## PC 23:0

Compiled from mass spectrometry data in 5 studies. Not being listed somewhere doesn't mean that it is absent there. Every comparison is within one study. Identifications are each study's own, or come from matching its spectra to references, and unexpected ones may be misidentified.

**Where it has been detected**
prostate (Homo sapiens) | 1 study
blood (Homo sapiens) | 1 study
kidney (Mus musculus) | 1 study
lung airways (Mus musculus) | 1 study
blood serum (Rattus norvegicus) | 1 study